# Interactors of HA-tagged full-length influenza A PR8 NS1 in human HEK293T cells

Full-length NS1 from influenza A/PR/8/34 was expressed with an HA tag in HEK293T cells and purified with anti-HA beads. The purifications were compared with those from cells given transfection reagent only. NS1 has an N-terminal dsRNA-binding domain and a C-terminal effector domain. PR8 NS1 carries serine 103 and isoleucine 106 and is usually thought unable to bind the polyadenylation factor CPSF4. This study found that it still binds the CPSF complex weakly, enough to alter host mRNA polyadenylation but not to shut off host gene expression.

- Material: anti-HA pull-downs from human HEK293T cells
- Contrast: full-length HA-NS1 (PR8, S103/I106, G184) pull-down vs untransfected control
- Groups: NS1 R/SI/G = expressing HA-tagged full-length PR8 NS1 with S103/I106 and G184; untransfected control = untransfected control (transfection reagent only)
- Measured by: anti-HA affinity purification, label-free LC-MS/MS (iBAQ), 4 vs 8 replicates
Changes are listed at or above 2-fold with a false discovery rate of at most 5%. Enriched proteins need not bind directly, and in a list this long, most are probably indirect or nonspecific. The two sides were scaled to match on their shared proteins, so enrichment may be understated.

Of 902 proteins compared, 162 were enriched.

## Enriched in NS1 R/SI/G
{"Gene": "STAU2", "Accession": "Q9NUL3", "Protein name": "Double-stranded RNA-binding protein Staufen homolog 2", "Fold change": "360×"}
{"Gene": "RUVBL2", "Accession": "Q9Y230", "Protein name": "RuvB-like 2", "Fold change": "340×"}
{"Gene": "RUVBL1", "Accession": "Q9Y265", "Protein name": "RuvB-like 1", "Fold change": "190×"}
{"Gene": "PRKRA", "Accession": "O75569", "Protein name": "Interferon-inducible double-stranded RNA-dependent protein kinase activator A", "Fold change": "88×"}
{"Gene": "CCAR2", "Accession": "Q8N163", "Protein name": "Cell cycle and apoptosis regulator protein 2", "Fold change": "87×"}
{"Gene": "MEPCE", "Accession": "Q7L2J0", "Protein name": "7SK snRNA methylphosphate capping enzyme", "Fold change": "68×"}
{"Gene": "HSPA1A/HSPA1B", "Accession": "P0DMV8", "Protein name": "Heat shock 70 kDa protein 1A", "Fold change": "67×"}
{"Gene": "TUBB2B/TUBB2A", "Accession": "Q9BVA1", "Protein name": "Tubulin beta-2B chain", "Fold change": "50×"}
{"Gene": "WDR6", "Accession": "Q9NNW5", "Protein name": "tRNA (34-2'-O)-methyltransferase regulator WDR6", "Fold change": "44×"}
{"Gene": "HSPH1", "Accession": "Q92598", "Protein name": "Heat shock protein 105 kDa", "Fold change": "42×"}
{"Gene": "ADAR", "Accession": "P55265", "Protein name": "Double-stranded RNA-specific adenosine deaminase", "Fold change": "37×"}
{"Gene": "STRBP", "Accession": "Q96SI9", "Protein name": "Spermatid perinuclear RNA-binding protein", "Fold change": "25×"}
{"Gene": "STAU1", "Accession": "O95793", "Protein name": "Double-stranded RNA-binding protein Staufen homolog 1", "Fold change": "23×"}
{"Gene": "CPSF2", "Accession": "Q9P2I0", "Protein name": "Cleavage and polyadenylation specificity factor subunit 2", "Fold change": "22×"}
{"Gene": "HSPA6", "Accession": "P17066", "Protein name": "Heat shock 70 kDa protein 6", "Fold change": "21×"}
{"Gene": "IGF2BP2", "Accession": "Q9Y6M1", "Protein name": "Insulin-like growth factor 2 mRNA-binding protein 2", "Fold change": "20×"}
{"Gene": "MRPS22", "Accession": "P82650", "Protein name": "Small ribosomal subunit protein mS22", "Fold change": "18×"}
{"Gene": "FIP1L1", "Accession": "Q6UN15", "Protein name": "Pre-mRNA 3'-end-processing factor FIP1", "Fold change": "16×"}
{"Gene": "RTRAF", "Accession": "Q9Y224", "Protein name": "RNA transcription, translation and transport factor protein", "Fold change": "16×"}
{"Gene": "CPSF3", "Accession": "Q9UKF6", "Protein name": "Cleavage and polyadenylation specificity factor subunit 3", "Fold change": "15×"}
{"Gene": "ZFR", "Accession": "Q96KR1", "Protein name": "Zinc finger RNA-binding protein", "Fold change": "15×"}
{"Gene": "DHX36", "Accession": "Q9H2U1", "Protein name": "ATP-dependent DNA/RNA helicase DHX36", "Fold change": "15×"}
{"Gene": "WDR33", "Accession": "Q9C0J8", "Protein name": "pre-mRNA 3' end processing protein WDR33", "Fold change": "12×"}
{"Gene": "DAP3", "Accession": "P51398", "Protein name": "Small ribosomal subunit protein mS29", "Fold change": "12×"}
{"Gene": "ILF2", "Accession": "Q12905", "Protein name": "Interleukin enhancer-binding factor 2", "Fold change": "12×"}
{"Gene": "ENY2", "Accession": "Q9NPA8", "Protein name": "Transcription and mRNA export factor ENY2", "Fold change": "10×"}
{"Gene": "HSPA8", "Accession": "P11142", "Protein name": "Heat shock cognate 71 kDa protein", "Fold change": "10×"}
{"Gene": "YTHDC2", "Accession": "Q9H6S0", "Protein name": "3'-5' RNA helicase YTHDC2", "Fold change": "10×"}
{"Gene": "CPSF4", "Accession": "O95639", "Protein name": "Cleavage and polyadenylation specificity factor subunit 4", "Fold change": "9.5×"}
{"Gene": "HNRNPR", "Accession": "O43390", "Protein name": "Heterogeneous nuclear ribonucleoprotein R", "Fold change": "9.2×"}
{"Gene": "MOV10", "Accession": "Q9HCE1", "Protein name": "Helicase MOV-10", "Fold change": "9×"}
{"Gene": "SYNCRIP", "Accession": "O60506", "Protein name": "Heterogeneous nuclear ribonucleoprotein Q", "Fold change": "8.9×"}
{"Gene": "SMC2", "Accession": "O95347", "Protein name": "Structural maintenance of chromosomes protein 2", "Fold change": "8.5×"}
{"Gene": "RTCA", "Accession": "O00442", "Protein name": "RNA 3'-terminal phosphate cyclase", "Fold change": "8.4×"}
{"Gene": "PRMT1", "Accession": "Q99873", "Protein name": "Protein arginine N-methyltransferase 1", "Fold change": "8.2×"}
{"Gene": "RALY", "Accession": "Q9UKM9", "Protein name": "RNA-binding protein Raly", "Fold change": "8.1×"}
{"Gene": "FAM98A", "Accession": "Q8NCA5", "Protein name": "Protein FAM98A", "Fold change": "7.9×"}
{"Gene": "ILF3", "Accession": "Q12906", "Protein name": "Interleukin enhancer-binding factor 3", "Fold change": "7.4×"}
{"Gene": "IGF2BP3", "Accession": "O00425", "Protein name": "Insulin-like growth factor 2 mRNA-binding protein 3", "Fold change": "7.3×"}
{"Gene": "SLC25A13", "Accession": "Q9UJS0", "Protein name": "Electrogenic aspartate/glutamate antiporter SLC25A13, mitochondrial", "Fold change": "6.9×"}
{"Gene": "SSB", "Accession": "P05455", "Protein name": "Lupus La protein", "Fold change": "6.8×"}
{"Gene": "UPF1", "Accession": "Q92900", "Protein name": "Regulator of nonsense transcripts 1", "Fold change": "6.8×"}
{"Gene": "DHX9", "Accession": "Q08211", "Protein name": "ATP-dependent RNA helicase A", "Fold change": "6.8×"}
{"Gene": "MRPL15", "Accession": "Q9P015", "Protein name": "Large ribosomal subunit protein uL15m", "Fold change": "6.4×"}
{"Gene": "IGF2BP1", "Accession": "Q9NZI8", "Protein name": "Insulin-like growth factor 2 mRNA-binding protein 1", "Fold change": "6.4×"}
{"Gene": "FARSA", "Accession": "Q9Y285", "Protein name": "Phenylalanine--tRNA ligase alpha subunit", "Fold change": "6.3×"}
{"Gene": "RTCB", "Accession": "Q9Y3I0", "Protein name": "RNA-splicing ligase RtcB homolog", "Fold change": "6.3×"}
{"Gene": "SF1", "Accession": "Q15637", "Protein name": "Splicing factor 1", "Fold change": "6.2×"}
{"Gene": "HSPA9", "Accession": "P38646", "Protein name": "Stress-70 protein, mitochondrial", "Fold change": "6.2×"}
{"Gene": "MRPL47", "Accession": "Q9HD33", "Protein name": "Large ribosomal subunit protein uL29m", "Fold change": "6×"}
{"Gene": "HNRNPL", "Accession": "P14866", "Protein name": "Heterogeneous nuclear ribonucleoprotein L", "Fold change": "5.9×"}
{"Gene": "NUBP2", "Accession": "Q9Y5Y2", "Protein name": "Cytosolic Fe-S cluster assembly factor NUBP2", "Fold change": "5.8×"}
{"Gene": "HNRNPUL2", "Accession": "Q1KMD3", "Protein name": "Heterogeneous nuclear ribonucleoprotein U-like protein 2", "Fold change": "5.7×"}
{"Gene": "RANBP2", "Accession": "P49792", "Protein name": "E3 SUMO-protein ligase RanBP2", "Fold change": "5.5×"}
{"Gene": "SUGP2", "Accession": "Q8IX01", "Protein name": "SURP and G-patch domain-containing protein 2", "Fold change": "5.4×"}
{"Gene": "DDX1", "Accession": "Q92499", "Protein name": "ATP-dependent RNA helicase DDX1", "Fold change": "5.4×"}
{"Gene": "HUWE1", "Accession": "Q7Z6Z7", "Protein name": "E3 ubiquitin-protein ligase HUWE1", "Fold change": "5.3×"}
{"Gene": "MATR3", "Accession": "P43243", "Protein name": "Matrin-3", "Fold change": "5×"}
{"Gene": "DDX6", "Accession": "P26196", "Protein name": "Probable ATP-dependent RNA helicase DDX6", "Fold change": "5×"}
{"Gene": "USP9X/USP9Y", "Accession": "Q93008", "Protein name": "Ubiquitin carboxyl-terminal hydrolase 9X", "Fold change": "4.9×"}
{"Gene": "POLR2B", "Accession": "P30876", "Protein name": "DNA-directed RNA polymerase II subunit RPB2", "Fold change": "4.9×"}
{"Gene": "SLC25A5", "Accession": "P05141", "Protein name": "ADP/ATP translocase 2", "Fold change": "4.8×"}
{"Gene": "ATP1A1", "Accession": "P05023", "Protein name": "Sodium/potassium-transporting ATPase subunit alpha-1", "Fold change": "4.8×"}
{"Gene": "HNRNPC", "Accession": "P07910", "Protein name": "Heterogeneous nuclear ribonucleoproteins C1/C2", "Fold change": "4.8×"}
{"Gene": "LARP1", "Accession": "Q6PKG0", "Protein name": "La-related protein 1", "Fold change": "4.7×"}
{"Gene": "NSUN2", "Accession": "Q08J23", "Protein name": "RNA cytosine C(5)-methyltransferase NSUN2", "Fold change": "4.6×"}
{"Gene": "TRIM28", "Accession": "Q13263", "Protein name": "Transcription intermediary factor 1-beta", "Fold change": "4.6×"}
{"Gene": "ZNF207", "Accession": "O43670", "Protein name": "BUB3-interacting and GLEBS motif-containing protein ZNF207", "Fold change": "4.5×"}
{"Gene": "AIFM1", "Accession": "O95831", "Protein name": "Apoptosis-inducing factor 1, mitochondrial", "Fold change": "4.5×"}
{"Gene": "ELAVL1", "Accession": "Q15717", "Protein name": "ELAV-like protein 1", "Fold change": "4.5×"}
{"Gene": "MTHFD2", "Accession": "P13995", "Protein name": "Bifunctional methylenetetrahydrofolate dehydrogenase/cyclohydrolase, mitochondrial", "Fold change": "4.4×"}
{"Gene": "DYNLL2/DYNLL1", "Accession": "Q96FJ2", "Protein name": "Dynein light chain 2, cytoplasmic", "Fold change": "4.4×"}
{"Gene": "SEC24C", "Accession": "P53992", "Protein name": "Protein transport protein Sec24C", "Fold change": "4.4×"}
{"Gene": "HNRNPAB", "Accession": "Q99729", "Protein name": "Heterogeneous nuclear ribonucleoprotein A/B", "Fold change": "4.3×"}
{"Gene": "MAPK1", "Accession": "P28482", "Protein name": "Mitogen-activated protein kinase 1", "Fold change": "4.2×"}
{"Gene": "MTREX", "Accession": "P42285", "Protein name": "Exosome RNA helicase MTR4", "Fold change": "4.1×"}
{"Gene": "XRN2", "Accession": "Q9H0D6", "Protein name": "5'-3' exoribonuclease 2", "Fold change": "4.1×"}
{"Gene": "PUM1", "Accession": "Q14671", "Protein name": "Pumilio homolog 1", "Fold change": "4.1×"}
{"Gene": "SEC23B", "Accession": "Q15437", "Protein name": "Protein transport protein Sec23B", "Fold change": "4×"}
{"Gene": "DNAJA1", "Accession": "P31689", "Protein name": "DnaJ homolog subfamily A member 1", "Fold change": "3.9×"}
{"Gene": "SERPINH1", "Accession": "P50454", "Protein name": "Serpin H1", "Fold change": "3.9×"}
{"Gene": "PTBP1", "Accession": "P26599", "Protein name": "Polypyrimidine tract-binding protein 1", "Fold change": "3.9×"}
{"Gene": "FUBP3", "Accession": "Q96I24", "Protein name": "Far upstream element-binding protein 3", "Fold change": "3.9×"}
{"Gene": "GART", "Accession": "P22102", "Protein name": "Trifunctional purine biosynthetic protein adenosine-3", "Fold change": "3.8×"}
{"Gene": "YBX3", "Accession": "P16989", "Protein name": "Y-box-binding protein 3", "Fold change": "3.8×"}
{"Gene": "MCM3", "Accession": "P25205", "Protein name": "DNA replication licensing factor MCM3", "Fold change": "3.8×"}
{"Gene": "BUB3", "Accession": "O43684", "Protein name": "Mitotic checkpoint protein BUB3", "Fold change": "3.7×"}
{"Gene": "MCM7", "Accession": "P33993", "Protein name": "DNA replication licensing factor MCM7", "Fold change": "3.7×"}
{"Gene": "YWHAZ", "Accession": "P63104", "Protein name": "14-3-3 protein zeta/delta", "Fold change": "3.6×"}
{"Gene": "TUBB4B", "Accession": "P68371", "Protein name": "Tubulin beta-4B chain", "Fold change": "3.6×"}
{"Gene": "CRKL", "Accession": "P46109", "Protein name": "Crk-like protein", "Fold change": "3.6×"}
{"Gene": "BCAS2", "Accession": "O75934", "Protein name": "Pre-mRNA-splicing factor SPF27", "Fold change": "3.6×"}
{"Gene": "MRPL39", "Accession": "Q9NYK5", "Protein name": "Large ribosomal subunit protein mL39", "Fold change": "3.5×"}
{"Gene": "EPRS1", "Accession": "P07814", "Protein name": "Bifunctional glutamate/proline--tRNA ligase", "Fold change": "3.5×"}
{"Gene": "EIF3B", "Accession": "P55884", "Protein name": "Eukaryotic translation initiation factor 3 subunit B", "Fold change": "3.5×"}
{"Gene": "FASN", "Accession": "P49327", "Protein name": "Fatty acid synthase", "Fold change": "3.5×"}
{"Gene": "HNRNPK", "Accession": "P61978", "Protein name": "Heterogeneous nuclear ribonucleoprotein K", "Fold change": "3.4×"}
{"Gene": "TNRC6A", "Accession": "Q8NDV7", "Protein name": "Trinucleotide repeat-containing gene 6A protein", "Fold change": "3.4×"}
{"Gene": "CSDE1", "Accession": "O75534", "Protein name": "Cold shock domain-containing protein E1", "Fold change": "3.4×"}
{"Gene": "QPCT", "Accession": "Q16769", "Protein name": "Glutaminyl-peptide cyclotransferase", "Fold change": "3.4×"}
{"Gene": "BAG4", "Accession": "O95429", "Protein name": "BAG family molecular chaperone regulator 4", "Fold change": "3.3×"}
{"Gene": "CCT2", "Accession": "P78371", "Protein name": "T-complex protein 1 subunit beta", "Fold change": "3.3×"}
{"Gene": "YTHDF2", "Accession": "Q9Y5A9", "Protein name": "YTH domain-containing family protein 2", "Fold change": "3.2×"}
{"Gene": "NKRF", "Accession": "O15226", "Protein name": "NF-kappa-B-repressing factor", "Fold change": "3.2×"}
{"Gene": "DHX30", "Accession": "Q7L2E3", "Protein name": "ATP-dependent RNA helicase DHX30", "Fold change": "3.2×"}
{"Gene": "DHX15", "Accession": "O43143", "Protein name": "ATP-dependent RNA helicase DHX15", "Fold change": "3.2×"}
{"Gene": "DIS3", "Accession": "Q9Y2L1", "Protein name": "Exosome complex exonuclease RRP44", "Fold change": "3.2×"}
{"Gene": "PRPS1/PRPS2/PRPS1L1", "Accession": "P60891", "Protein name": "Ribose-phosphate pyrophosphokinase 1", "Fold change": "3.2×"}
{"Gene": "PEF1", "Accession": "Q9UBV8", "Protein name": "Peflin", "Fold change": "3.1×"}
{"Gene": "PABPC4", "Accession": "Q13310", "Protein name": "Polyadenylate-binding protein 4", "Fold change": "2.9×"}
{"Gene": "MCM5", "Accession": "P33992", "Protein name": "DNA replication licensing factor MCM5", "Fold change": "2.9×"}
{"Gene": "CSTB", "Accession": "P04080", "Protein name": "Cystatin-B", "Fold change": "2.8×"}
{"Gene": "DYNC1H1", "Accession": "Q14204", "Protein name": "Cytoplasmic dynein 1 heavy chain 1", "Fold change": "2.8×"}
{"Gene": "ZNF326", "Accession": "Q5BKZ1", "Protein name": "DBIRD complex subunit ZNF326", "Fold change": "2.8×"}
{"Gene": "YBX1", "Accession": "P67809", "Protein name": "Y-box-binding protein 1", "Fold change": "2.8×"}
{"Gene": "EIF3M", "Accession": "Q7L2H7", "Protein name": "Eukaryotic translation initiation factor 3 subunit M", "Fold change": "2.8×"}
{"Gene": "SMC4", "Accession": "Q9NTJ3", "Protein name": "Structural maintenance of chromosomes protein 4", "Fold change": "2.8×"}
{"Gene": "PDIA6", "Accession": "Q15084", "Protein name": "Protein disulfide-isomerase A6", "Fold change": "2.8×"}
{"Gene": "TIMM50", "Accession": "Q3ZCQ8", "Protein name": "Mitochondrial import inner membrane translocase subunit TIM50", "Fold change": "2.7×"}
{"Gene": "NUP93", "Accession": "Q8N1F7", "Protein name": "Nuclear pore complex protein Nup93", "Fold change": "2.7×"}
{"Gene": "SF3B2", "Accession": "Q13435", "Protein name": "Splicing factor 3B subunit 2", "Fold change": "2.6×"}
{"Gene": "RARS1", "Accession": "P54136", "Protein name": "Arginine--tRNA ligase, cytoplasmic", "Fold change": "2.6×"}
{"Gene": "MRPS17", "Accession": "Q9Y2R5", "Protein name": "Small ribosomal subunit protein uS17m", "Fold change": "2.6×"}
{"Gene": "CAD", "Accession": "P27708", "Protein name": "Multifunctional protein CAD", "Fold change": "2.6×"}
{"Gene": "PYCR3", "Accession": "Q53H96", "Protein name": "Pyrroline-5-carboxylate reductase 3", "Fold change": "2.6×"}
{"Gene": "HNRNPU", "Accession": "Q00839", "Protein name": "Heterogeneous nuclear ribonucleoprotein U", "Fold change": "2.6×"}
{"Gene": "MARS1", "Accession": "P56192", "Protein name": "Methionine--tRNA ligase, cytoplasmic", "Fold change": "2.6×"}
{"Gene": "XPO1", "Accession": "O14980", "Protein name": "Exportin-1", "Fold change": "2.6×"}
{"Gene": "AIMP2", "Accession": "Q13155", "Protein name": "Aminoacyl tRNA synthase complex-interacting multifunctional protein 2", "Fold change": "2.5×"}
{"Gene": "SF3B3", "Accession": "Q15393", "Protein name": "Splicing factor 3B subunit 3", "Fold change": "2.5×"}
{"Gene": "PABPC1/PABPC3", "Accession": "P11940", "Protein name": "Polyadenylate-binding protein 1", "Fold change": "2.5×"}
{"Gene": "HPRT1", "Accession": "P00492", "Protein name": "Hypoxanthine-guanine phosphoribosyltransferase", "Fold change": "2.5×"}
{"Gene": "YWHAQ", "Accession": "P27348", "Protein name": "14-3-3 protein theta", "Fold change": "2.5×"}
{"Gene": "C1QBP", "Accession": "Q07021", "Protein name": "Complement component 1 Q subcomponent-binding protein, mitochondrial", "Fold change": "2.5×"}
{"Gene": "SLC25A3", "Accession": "Q00325", "Protein name": "Solute carrier family 25 member 3", "Fold change": "2.5×"}
{"Gene": "HNRNPF", "Accession": "P52597", "Protein name": "Heterogeneous nuclear ribonucleoprotein F", "Fold change": "2.4×"}
{"Gene": "PUF60", "Accession": "Q9UHX1", "Protein name": "Poly(U)-binding-splicing factor PUF60", "Fold change": "2.3×"}
{"Gene": "TNRC6B", "Accession": "Q9UPQ9", "Protein name": "Trinucleotide repeat-containing gene 6B protein", "Fold change": "2.2×"}
{"Gene": "DLAT", "Accession": "P10515", "Protein name": "Dihydrolipoyllysine-residue acetyltransferase component of pyruvate dehydrogenase complex, mitochondrial", "Fold change": "2.2×"}
{"Gene": "ADSL", "Accession": "P30566", "Protein name": "Adenylosuccinate lyase", "Fold change": "2.2×"}
{"Gene": "COPB1", "Accession": "P53618", "Protein name": "Coatomer subunit beta", "Fold change": "2.2×"}
{"Gene": "AMOT", "Accession": "Q4VCS5", "Protein name": "Angiomotin", "Fold change": "2×"}

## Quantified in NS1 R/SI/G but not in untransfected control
{"Gene": "PIK3R2", "Protein id": "O00459", "Protein": "Phosphatidylinositol 3-kinase regulatory subunit beta", "Replicates detected": "4/4"}
{"Gene": "TARBP2", "Protein id": "Q15633", "Protein": "RISC-loading complex subunit TARBP2", "Replicates detected": "4/4"}
{"Gene": "BAG2", "Protein id": "O95816", "Protein": "BAG family molecular chaperone regulator 2", "Replicates detected": "4/4"}
{"Gene": "ADARB1", "Protein id": "P78563", "Protein": "Double-stranded RNA-specific editase 1", "Replicates detected": "4/4"}
{"Gene": "PDCD2L", "Protein id": "Q9BRP1", "Protein": "Programmed cell death protein 2-like", "Replicates detected": "4/4"}
{"Gene": "MRPL11", "Protein id": "Q9Y3B7", "Protein": "Large ribosomal subunit protein uL11m", "Replicates detected": "4/4"}
{"Gene": "PCID2", "Protein id": "Q5JVF3", "Protein": "PCI domain-containing protein 2", "Replicates detected": "4/4"}
{"Gene": "MRPL20", "Protein id": "Q9BYC9", "Protein": "Large ribosomal subunit protein bL20m", "Replicates detected": "4/4"}
{"Gene": "MRPL4", "Protein id": "Q9BYD3", "Protein": "Large ribosomal subunit protein uL4m", "Replicates detected": "4/4"}
{"Gene": "DICER1", "Protein id": "Q9UPY3", "Protein": "Endoribonuclease Dicer", "Replicates detected": "4/4"}
{"Gene": "QKI", "Protein id": "Q96PU8", "Protein": "KH domain-containing RNA-binding protein QKI", "Replicates detected": "4/4"}
{"Gene": "MLF2", "Protein id": "Q15773", "Protein": "Myeloid leukemia factor 2", "Replicates detected": "4/4"}
{"Gene": "MCM3AP", "Protein id": "O60318", "Protein": "Germinal-center associated nuclear protein", "Replicates detected": "4/4"}
{"Gene": "PFDN2", "Protein id": "Q9UHV9", "Protein": "Prefoldin subunit 2", "Replicates detected": "4/4"}
{"Gene": "DCAF12", "Protein id": "Q5T6F0", "Protein": "DDB1- and CUL4-associated factor 12", "Replicates detected": "4/4"}
{"Gene": "RPP30", "Protein id": "P78346", "Protein": "Ribonuclease P protein subunit p30", "Replicates detected": "4/4"}
{"Gene": "SEC13", "Protein id": "P55735", "Protein": "Protein SEC13 homolog", "Replicates detected": "4/4"}
{"Gene": "CIAO1", "Protein id": "O76071", "Protein": "Probable cytosolic iron-sulfur protein assembly protein CIAO1", "Replicates detected": "4/4"}
{"Gene": "MRPL27", "Protein id": "Q9P0M9", "Protein": "Large ribosomal subunit protein bL27m", "Replicates detected": "4/4"}
{"Gene": "HAT1", "Protein id": "O14929", "Protein": "Histone acetyltransferase type B catalytic subunit", "Replicates detected": "4/4"}

Many double-stranded RNA-binding proteins are strongly enriched, including STAU1, STAU2, PRKRA, ADAR, ADARB1, TARBP2, STRBP, ILF2 and DICER1. This fits binding through the NS1 RNA-binding domain, possibly bridged by RNA, since no nucleases were added. CPSF subunits (CPSF2, CPSF3, CPSF4, FIP1L1, WDR33) are also enriched, though less than the dsRNA binders at the top.